## BG8 MHC B-G antigen, Gallus gallus [A0A8V0XHG6]

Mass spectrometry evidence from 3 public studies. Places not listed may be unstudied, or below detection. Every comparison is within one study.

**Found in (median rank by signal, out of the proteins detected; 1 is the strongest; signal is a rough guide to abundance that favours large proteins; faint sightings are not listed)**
* brain; rank 2200 of 6300 (1 study)
* liver; rank 2500 of 5300 (1 study)

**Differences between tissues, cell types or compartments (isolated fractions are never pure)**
* migrasomes (collagen) vs cell body, in Gallus gallus embryo cells: 3.5× higher (n=3)